Title: Rattus norvegicus Ehbp1 EH domain binding protein 1 [F1LVX2]

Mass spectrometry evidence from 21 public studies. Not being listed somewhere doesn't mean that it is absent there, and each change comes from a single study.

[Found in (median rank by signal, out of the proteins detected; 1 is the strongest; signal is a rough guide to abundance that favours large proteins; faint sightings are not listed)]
• neurointermediate lobe of pituitary: no. 1800 of 7400 (2 studies, 1600 to 2100)
• left atrium: no. 2100 of 5600 (1 study)
• hippocampus: no. 2300 of 6800 (4 studies, 1400 to 3900)
• right atrium: no. 2200 of 5700 (1 study)
• cortical neurons: no. 2000 of 4700 (1 study)
• frontal cortex: no. 2500 of 6700 (1 study)
• heart: no. 2600 of 6700 (1 study)
• cardiomyocytes: no. 2100 of 4200 (2 studies)
• spinal cord: no. 2800 of 6700 (2 studies, 2200 to 3500)
• medial prefrontal cortex: no. 2400 of 4500 (1 study)
• bone marrow mesenchymal stromal cells: no. 3400 of 7300 (1 study)
• left ventricle: no. 2900 of 5400 (1 study)
• nucleus accumbens: no. 3200 of 5900 (2 studies, 2400 to 4000)
• medial amygdala: no. 2900 of 4500 (1 study)
• cerebellum molecular layer: no. 3200 of 5100 (1 study)
• right ventricle: no. 3300 of 5300 (1 study)
• INS-1 cells: no. 3200 of 4600 (1 study)
• INS-1E cells: no. 5600 of 10000 (1 study)

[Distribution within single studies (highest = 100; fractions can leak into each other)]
• left atrium 100, right atrium 91, left ventricle 40, right ventricle 28

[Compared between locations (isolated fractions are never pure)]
• membrane fraction vs total lysate [Rattus norvegicus INS-1E cells]: 1.6× lower (n=3)
• left atrium vs left ventricle [heart tissue of rats]: 2.3× higher (n=3)
• right atrium vs right ventricle [heart tissue of rats]: 2.9× higher (n=3)

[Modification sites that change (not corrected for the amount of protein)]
• S1032 phosphorylation (F1LVX2): hyperosmotic stress vs untreated [differentiated rat L6 myotubes]: 3.5× higher (n=3)
• S412 phosphorylation (F1LVX2): hyperosmotic stress vs untreated [differentiated rat L6 myotubes]: 3.2× lower (n=3)
• S416 phosphorylation (F1LVX2): hyperosmotic stress vs untreated [differentiated rat L6 myotubes]: 2.3× lower (n=3)
• S652 phosphorylation (F1LVX2): hyperosmotic stress vs untreated [differentiated rat L6 myotubes]: 2.5× higher (n=3)
• S655 phosphorylation (F1LVX2): hyperosmotic stress vs untreated [differentiated rat L6 myotubes]: 2.2× higher (n=3)